## //unknown protein// (CHLRE_24g755747v5), Chlamydomonas reinhardtii

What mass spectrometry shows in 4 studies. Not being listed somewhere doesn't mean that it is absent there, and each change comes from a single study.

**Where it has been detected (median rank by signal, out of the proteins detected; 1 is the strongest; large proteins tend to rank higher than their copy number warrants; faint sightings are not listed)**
- cultured cells | rank 3200 of 7100 (3 studies, 1100 to 7900)

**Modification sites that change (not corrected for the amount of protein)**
- S160 phosphorylation (CHLRE_24g755747v5): high light for 24 h vs normal light, in Chlamydomonas reinhardtii cells grown photoautotrophically in TP medium (strains CC-124, CC-125 and CC-4375 IFT46::YFP): 2.5x lower (n=12)
- S175 phosphorylation (CHLRE_24g755747v5): high light for 24 h vs normal light, in Chlamydomonas reinhardtii cells grown photoautotrophically in TP medium (strains CC-124, CC-125 and CC-4375 IFT46::YFP): 4.3x higher (n=12)
- S255 phosphorylation (CHLRE_24g755747v5): high light for 24 h vs normal light, in Chlamydomonas reinhardtii cells grown photoautotrophically in TP medium (strains CC-124, CC-125 and CC-4375 IFT46::YFP): 4.3x higher (n=12)